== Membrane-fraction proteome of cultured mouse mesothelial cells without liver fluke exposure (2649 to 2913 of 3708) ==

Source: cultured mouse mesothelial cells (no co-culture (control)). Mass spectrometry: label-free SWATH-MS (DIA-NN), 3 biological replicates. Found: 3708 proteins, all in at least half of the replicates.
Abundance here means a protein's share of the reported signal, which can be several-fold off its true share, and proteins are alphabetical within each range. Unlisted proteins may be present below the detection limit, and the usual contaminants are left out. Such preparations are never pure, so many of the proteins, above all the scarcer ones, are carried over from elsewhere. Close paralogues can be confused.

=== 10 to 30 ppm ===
gene name	protein	known location
Abcb10	ATP-binding cassette sub-family B member 10, mitochondrial	mitochondrion
Acacb/Acaca	Acetyl-CoA carboxylase 2	mitochondrion
Acsl3	Fatty acid CoA ligase Acsl3	mitochondrion and peroxisome
Actbl2	Beta-actin-like protein 2	cytoplasm and cytoskeleton
Adrm1	Proteasomal ubiquitin receptor ADRM1	cytoplasm and nucleus
Afg2a	ATPase family gene 2 protein homolog A	cytoplasm and mitochondrion
Agrn	Agrin	synapse and cell membrane
Aida	Axin interactor, dorsalization-associated protein	
Akap8	A-kinase anchor protein 8	nucleus and nucleolus
Aldh1a1	Aldehyde dehydrogenase 1A1	cytoplasm and cytosol
Anapc1	Anaphase-promoting complex subunit 1	
Anapc4	Anaphase-promoting complex subunit 4	nucleus
Ankh	Mineralization regulator ANKH	cell membrane
Ano10	Anoctamin-10	cell membrane
Apex1	DNA repair nuclease/redox regulator APEX1	nucleus and nucleolus
Aph1a	Gamma-secretase subunit APH-1A	endoplasmic reticulum and Golgi
Arfgef1	Brefeldin A-inhibited guanine nucleotide-exchange protein 1	cytoplasm and perinuclear region
Arfip1	Arfaptin-1	Golgi
Arfrp1	ADP-ribosylation factor-related protein 1	Golgi
Arhgap1	Rho GTPase-activating protein 1	cytoplasm
Arhgap18	Rho GTPase-activating protein 18	cytoplasm
Ascc3	Activating signal cointegrator 1 complex subunit 3	nucleus and cytoplasm
Atg9a	Autophagy-related protein 9A	preautophagosomal structure membrane and cytoplasmic vesicle
B3galt6	Beta-1,3-galactosyltransferase 6	Golgi
B4galt1	Beta-1,4-galactosyltransferase 1	Golgi and cell membrane
Bad	Bcl2-associated agonist of cell death	mitochondrion and cytoplasm
Bax	Apoptosis regulator BAX	mitochondrion and cytoplasm
Bet1	BET1 homolog	endoplasmic reticulum and Golgi
Btbd1	BTB/POZ domain-containing protein 1	cytoplasm
Camlg	Guided entry of tail-anchored proteins factor CAMLG	endoplasmic reticulum
Cap1	Adenylyl cyclase-associated protein 1	cell membrane
Capn2	Calpain-2 catalytic subunit	cytoplasm and cell membrane
Cars1	Cysteine--tRNA ligase, cytoplasmic	cytoplasm
Cc2d1b	Coiled-coil and C2 domain-containing protein 1B	nucleus
Ccdc71	Coiled-coil domain-containing protein 71	
Ccny	Cyclin-Y	cell membrane
Cdc40	Pre-mRNA-processing factor 17	nucleus
Cep170	Centrosomal protein of 170 kDa	cytoplasm and cytoskeleton
Cetn3	Centrin-3	cytoplasm and cytoskeleton
Chmp1b2	Charged multivesicular body protein 1B2	cytoplasm and cytosol
Cirbp	Cold-inducible RNA-binding protein	nucleus and nucleoplasm
Cit	Citron Rho-interacting kinase	cytoplasm
Cltb	Clathrin light chain B	cytoplasmic vesicle membrane and membrane
Cmtr1	Cap-specific mRNA (nucleoside-2'-O-)-methyltransferase 1	nucleus
Cnot10	CCR4-NOT transcription complex subunit 10	cytoplasm and nucleus
Cnot2	CCR4-NOT transcription complex subunit 2	cytoplasm and nucleus
Cnot3	CCR4-NOT transcription complex subunit 3	nucleus and cytoplasm
Coil	Coilin	nucleus and cajal body
Comt	Catechol O-methyltransferase	cytoplasm and cell membrane
Csnk1d	Casein kinase I isoform delta	cytoplasm and nucleus
Ctdsp1	Carboxy-terminal domain RNA polymerase II polypeptide A small phosphatase 1	nucleus
Cul2	Cullin-2	nucleus
Cul4b	Cullin-4B	cytoplasm and nucleus
Cwf19l1	CWF19-like protein 1	
Cxxc1	CXXC-type zinc finger protein 1	nucleus
Cyfip1	Cytoplasmic FMR1-interacting protein 1	cytoplasm and perinuclear region
Dcaf8	DDB1- and CUL4-associated factor 8	nucleus and cytoplasm
Dcps	m7GpppX diphosphatase	cytoplasm and nucleus
Dctn4	Dynactin subunit 4	cytoplasm and cytoskeleton
Dctn6	Dynactin subunit 6	cytoplasm and cytoskeleton
Dcun1d1	DCN1-like protein 1	nucleus and cytoplasm
Ddx20	Probable ATP-dependent RNA helicase DDX20	cytoplasm and nucleus
Ddx49	Probable ATP-dependent RNA helicase DDX49	nucleus and nucleolus
Dhx29	ATP-dependent RNA helicase DHX29	cytoplasm
Dhx38	Pre-mRNA-splicing factor ATP-dependent RNA helicase PRP16	
Dimt1	Dimethyladenosine transferase	nucleus and nucleoplasm
Dock11	Dedicator of cytokinesis protein 11	
Dolpp1	Dolichyldiphosphatase 1	endoplasmic reticulum
Dtna	Dystrobrevin alpha	cytoplasm and synapse
Efr3a	Protein EFR3 homolog A	cell membrane and cytoplasm
Eif2a	Eukaryotic translation initiation factor 2A	
Elavl2	ELAV-like protein 2	
Erc1	ELKS/Rab6-interacting/CAST family member 1	cytoplasm and cytoskeleton
Exog	Nuclease EXOG, mitochondrial	mitochondrion
Exosc2	Exosome complex component RRP4	cytoplasm and nucleus
Fam133b	Protein FAM133B	
Fam91a1	Protein FAM91A1	Golgi and cytoplasmic vesicle
Fbxo4	F-box only protein 4	cytoplasm
Fmnl2	Formin-like protein 2	
Foxk1	Forkhead box protein K1	nucleus and cytoplasm
Frmd8	FERM domain-containing protein 8	cytoplasm and cytosol
Fyttd1	UAP56-interacting factor	nucleus and nucleoplasm
Gcc1	GRIP and coiled-coil domain-containing protein 1	cytoplasm and Golgi
Gemin5	Gem-associated protein 5	nucleus and nucleoplasm
Glt8d1	Glycosyltransferase 8 domain-containing protein 1	membrane
Golga4	Golgin subfamily A member 4	cytoplasm and Golgi
Gpatch8	G patch domain-containing protein 8	
Gphn	Gephyrin	postsynaptic cell membrane and cell membrane
Gsn	Gelsolin	cytoplasm and cytoskeleton
Gtf2f2	General transcription factor IIF subunit 2	nucleus
Hars2	Histidine--tRNA ligase, mitochondrial	mitochondrion
Hook3	Protein Hook homolog 3	cytoplasm and cytoskeleton
Hpcal1	Hippocalcin-like protein 1	membrane
Hspa14	Heat shock 70 kDa protein 14	cytoplasm and cytosol
Idh1	Isocitrate dehydrogenase [NADP] cytoplasmic	cytoplasm and cytosol
Ift80	Intraflagellar transport protein 80 homolog	cytoplasm and cytoskeleton
Igf1r	Insulin-like growth factor 1 receptor	cell membrane
Igsf8	Immunoglobulin superfamily member 8	cell membrane
Ints5	Integrator complex subunit 5	nucleus and cytoplasm
Irf2bp1	Interferon regulatory factor 2-binding protein 1	nucleus
Isoc1	Isochorismatase domain-containing protein 1	
Itpr2	Inositol 1,4,5-trisphosphate-gated calcium channel ITPR2	endoplasmic reticulum and cytoplasmic vesicle
Khdc4	KH homology domain-containing protein 4	nucleus and cytoplasm
Kin	DNA/RNA-binding protein KIN17	nucleus and cytoplasm
Klhl9	Kelch-like protein 9	
Kpna4	Importin subunit alpha-3	cytoplasm and nucleus
Lancl1	Glutathione S-transferase LANCL1	cytoplasm and cell membrane
Loxl1	Lysyl oxidase homolog 1	secreted and extracellular space
Lpp	Lipoma-preferred partner homolog	nucleus and cytoplasm
Lrch4	Leucine-rich repeat and calponin homology domain-containing protein 4	cell membrane
Lrrc57	Leucine-rich repeat-containing protein 57	membrane
Lrrc8d	Volume-regulated anion channel subunit LRRC8D	cell membrane and endoplasmic reticulum
Lsm12	Protein LSM12	cytoplasm
Lta4h	Leukotriene A-4 hydrolase	cytoplasm
Luc7l	Putative RNA-binding protein Luc7-like 1	
Lyrm2	LYR motif-containing protein 2	mitochondrion
Macrod1	ADP-ribose glycohydrolase MACROD1	nucleus
Map4	Microtubule-associated protein 4	cytoplasm and cytoskeleton
Marchf5	E3 ubiquitin-protein ligase MARCHF5	mitochondrion and endoplasmic reticulum
Mcat	Malonyl-CoA-acyl carrier protein transacylase, mitochondrial	mitochondrion
Mcfd2	Multiple coagulation factor deficiency protein 2 homolog	endoplasmic reticulum and Golgi
Med17	Mediator of RNA polymerase II transcription subunit 17	nucleus
Mepce	7SK snRNA methylphosphate capping enzyme	nucleus
Mif	Macrophage migration inhibitory factor	secreted and cytoplasm
Mrfap1	MORF4 family-associated protein 1	nucleus and cytoplasm
Mrps18c	Small ribosomal subunit protein bS18m	mitochondrion
Msl1	Male-specific lethal 1 homolog	nucleus and nucleoplasm
Msrb2	Methionine-R-sulfoxide reductase B2, mitochondrial	mitochondrion
Msrb3	Methionine-R-sulfoxide reductase B3, mitochondrial	endoplasmic reticulum
Mtmr2	Phosphatidylinositol-3,5-bisphosphate 3-phosphatase MTMR2	cytoplasm and early endosome membrane
Myo1e	Unconventional myosin-Ie	cytoplasm and cell junction
Nacc1	Nucleus accumbens-associated protein 1	nucleus and cytoplasm
Nampt	Nicotinamide phosphoribosyltransferase	nucleus and cytoplasm
Ncbp2as2	Ncbp2 antisense 2 (head to head)	
Nek7	Serine/threonine-protein kinase Nek7	nucleus and cytoplasm
Noa1	Nitric oxide-associated protein 1	mitochondrion
Nrm	Nurim	nucleus
Nsmce2	E3 SUMO-protein ligase NSE2	nucleus and chromosome
Ogfod3	2-oxoglutarate and iron-dependent oxygenase domain-containing protein 3	membrane
Osbpl9	Oxysterol-binding protein-related protein 9	late endosome membrane and Golgi
Ostf1	Osteoclast-stimulating factor 1	cytoplasm
Pafah2	Platelet-activating factor acetylhydrolase 2, cytoplasmic	cytoplasm and membrane
Pard3	Partitioning defective 3 homolog	cytoplasm and endomembrane system
Parvb	Beta-parvin	cell junction and focal adhesion
Patl1	Protein PAT1 homolog 1	cytoplasm and p-body
Pcolce	Procollagen C-endopeptidase enhancer 1	secreted
Pcyt1a	Choline-phosphate cytidylyltransferase A	cytoplasm and cytosol
Pdcd2	Programmed cell death protein 2	nucleus
Pdss1	All trans-polyprenyl-diphosphate synthase PDSS1	mitochondrion
Pgm2	Phosphopentomutase	cytoplasm and cytosol
Phc3	Polyhomeotic-like protein 3	nucleus
Phldb1	Pleckstrin homology-like domain family B member 1	
Pin4	Peptidyl-prolyl cis-trans isomerase NIMA-interacting 4	nucleus and nucleolus
Pklr	Pyruvate kinase	
Plekho2	Pleckstrin homology domain-containing family O member 2	
Plgrkt	Plasminogen receptor (KT)	cell membrane
Pmm2	Phosphomannomutase 2	cytoplasm
Pnp	Purine nucleoside phosphorylase	cytoplasm
Poglut2	Protein O-glucosyltransferase 2	endoplasmic reticulum
Pola2	DNA polymerase alpha subunit B	nucleus
Pold1	DNA polymerase delta catalytic subunit	nucleus
Polr2h	DNA-directed RNA polymerases I, II, and III subunit RPABC3	nucleus and nucleolus
Ppfia1	Ppfia1 protein	
Ppil4	Peptidyl-prolyl cis-trans isomerase-like 4	nucleus
Ppp1r10	Serine/threonine-protein phosphatase 1 regulatory subunit 10	nucleus and chromosome
Ppp2r5d	Serine/threonine-protein phosphatase 2A 56 kDa regulatory subunit	
Prep	Prolyl endopeptidase	cytoplasm
Prkar2b	cAMP-dependent protein kinase type II-beta regulatory subunit	cytoplasm and cell membrane
Prkd3	Serine/threonine-protein kinase D3	cytoplasm and membrane
Prrc2a	Protein PRRC2A	cytoplasm and nucleus
Psmd5	26S proteasome non-ATPase regulatory subunit 5	
Psph	Phosphoserine phosphatase	cytoplasm and cytosol
Ptdss1	Phosphatidylserine synthase 1	endoplasmic reticulum
Pum2	Pumilio homolog 2	cytoplasm and cytoplasmic granule
Pycr3	Pyrroline-5-carboxylate reductase 3	cytoplasm
Q9D7E4	UPF0449 protein C19orf25 homolog	
Rab3d	Ras-related protein Rab-3D	cell membrane
Ralgapb	Ral GTPase-activating protein subunit beta	
Rap2a	Ras-related protein Rap-2a	midbody and cell projection
Rars2	Probable arginine--tRNA ligase, mitochondrial	mitochondrion
Rbbp5	Retinoblastoma-binding protein 5	nucleus
Rbm4	RNA-binding protein 4	nucleus and nucleolus
Rbm6	RNA binding motif protein 6	
Reep5	Receptor expression-enhancing protein 5	endoplasmic reticulum and sarcoplasmic reticulum membrane
Rexo4	RNA exonuclease 4	nucleus and nucleolus
Rhot2	Mitochondrial Rho GTPase 2	mitochondrion
Rpa2	Replication protein A 32 kDa subunit	nucleus and pml body
Rpp30	Ribonuclease P protein subunit p30	nucleus and nucleolus
Rprd2	Regulation of nuclear pre-mRNA domain-containing protein 2	
Rps6ka3	Ribosomal protein S6 kinase alpha-3	nucleus and cytoplasm
Scamp1	Secretory carrier-associated membrane protein 1	Golgi and recycling endosome membrane
Sdhaf3	Succinate dehydrogenase assembly factor 3, mitochondrial	mitochondrion
Sec23a	Protein transport protein Sec23A	cytoplasmic vesicle and copii-coated vesicle membrane
Sel1l3	Protein sel-1 homolog 3	membrane
Selenok	Selenoprotein K	endoplasmic reticulum and cell membrane
Sema3b	Semaphorin-3B	secreted
Senp1	Sentrin-specific protease 1	nucleus and cytoplasm
Sephs1	Selenide, water dikinase 1	cell membrane and nucleus
Shmt1	Serine hydroxymethyltransferase, cytosolic	cytoplasm
Sirt3	NAD-dependent protein deacetylase sirtuin-3	mitochondrion and cytoplasm
Slc12a6	Solute carrier family 12 member 6	cell membrane and basolateral cell membrane
Slc12a9	Solute carrier family 12 member 9	cell membrane and lysosome
Slc15a4	Solute carrier family 15 member 4	lysosome and endosome membrane
Slc35b1	Solute carrier family 35 member B1	endoplasmic reticulum
Slc39a10	Zinc transporter ZIP10	cell membrane and apical cell membrane
Slc9a6	Sodium/hydrogen exchanger 6	endosome membrane and recycling endosome membrane
Slk	STE20-like serine/threonine-protein kinase	cytoplasm
Smarcb1	SWI/SNF-related matrix-associated actin-dependent regulator of chromatin subfamily B member 1	nucleus
Snx5	Sorting nexin-5	endosome and early endosome
Spag9	C-Jun-amino-terminal kinase-interacting protein 4	cytoplasm and perinuclear region
Spen	Msx2-interacting protein	nucleus
Stat5a/Stat5b	Signal transducer and activator of transcription 5A	cytoplasm and nucleus
Stim2	Stromal interaction molecule 2	endoplasmic reticulum
Stmn1	Stathmin	cytoplasm and cytoskeleton
Strbp	Spermatid perinuclear RNA-binding protein	cytoplasm and cytoskeleton
Stub1	E3 ubiquitin-protein ligase CHIP	cytoplasm and nucleus
Stxbp1	Syntaxin-binding protein 1	cytoplasm and cytosol
Sumf1	Formylglycine-generating enzyme	endoplasmic reticulum
Supt5h	Transcription elongation factor SPT5	nucleus
Syne1	Nesprin-1	nucleus and cytoplasm
Tacc1	Transforming acidic coiled-coil-containing protein 1	cytoplasm and nucleus
Taf2	Transcription initiation factor TFIID subunit 2	nucleus
Tapbpl	Tapasin-related protein	cell membrane and endoplasmic reticulum
Tbc1d23	TBC1 domain family member 23	Golgi and cytoplasmic vesicle
Tbl1x	F-box-like/WD repeat-containing protein TBL1X	nucleus
Tbl1xr1	F-box-like/WD repeat-containing protein TBL1XR1	nucleus
Tfam	Transcription factor A, mitochondrial	mitochondrion and nucleus
Thbs3	Thrombospondin-3	
Thg1l	Probable tRNA(His) guanylyltransferase	cytoplasm and mitochondrion
Thop1	Thimet oligopeptidase	cytoplasm
Tmem245	Transmembrane protein 245	membrane
Tmt1a	Methyltransferase like 7A1	
Tnpo2	Transportin-2	cytoplasm and nucleus
transcript=maker-scaffold10x_720_pilon-snap-gene-0.15-mRNA-1		
transcript=maker-scaffold10x_83_pilon-snap-gene-0.205-mRNA-1		
Trappc1	Trafficking protein particle complex subunit 1	Golgi and endoplasmic reticulum
Trmt2a	tRNA (uracil-5-)-methyltransferase homolog A	cytoplasm and cytosol
Tsen34	tRNA-splicing endonuclease subunit Sen34	nucleus and nucleolus
Tspan6	Tetraspanin-6	membrane
Ttc13	Tetratricopeptide repeat domain 13	
Tusc3	Dolichyl-diphosphooligosaccharide--protein glycosyltransferase subunit TUSC3	endoplasmic reticulum
Txn2	Thioredoxin, mitochondrial	mitochondrion
Txnl4a	Thioredoxin-like protein 4A	nucleus
Uap1	UDP-N-acetylhexosamine pyrophosphorylase	cytoplasm and cytosol
Ube4b	Ubiquitin conjugation factor E4 B	cytoplasm and nucleus
Ubtd2	Ubiquitin domain-containing protein 2	cytoplasm
Ubxn1	UBX domain-containing protein 1	cytoplasm
Umps	Uridine 5'-monophosphate synthase	
Uprt	Uracil phosphoribosyltransferase homolog	cytoplasm and nucleus
Uqcc6	Ubiquinol-cytochrome c reductase complex assembly factor 6	mitochondrion
Urb1	Nucleolar pre-ribosomal-associated protein 1	nucleus and nucleolus
Usp13	Ubiquitin carboxyl-terminal hydrolase 13	cytoplasm
Usp4	Ubiquitin carboxyl-terminal hydrolase 4	cytoplasm and nucleus
Usp46	Ubiquitin carboxyl-terminal hydrolase 46	cytoplasm
Vars1	Valine--tRNA ligase	
Vps11	Vacuolar protein sorting-associated protein 11 homolog	late endosome membrane and lysosome
Vps28	Vacuolar protein sorting-associated protein 28 homolog	cell membrane and late endosome membrane
Wdfy1	WD repeat and FYVE domain-containing protein 1	early endosome
Wdr11	WD repeat-containing protein 11	cytoplasm and cytoskeleton
Wdr46	WD repeat-containing protein 46	nucleus and nucleolus
Wdr70	WD repeat-containing protein 70	
Wdr82	WD repeat-containing protein 82	nucleus and chromosome
Xrcc5	X-ray repair cross-complementing protein 5	nucleus and nucleolus
Ythdf1	YTH domain-containing family protein 1	cytoplasm and p-body
Znf830	Zinc finger protein 830	nucleus and chromosome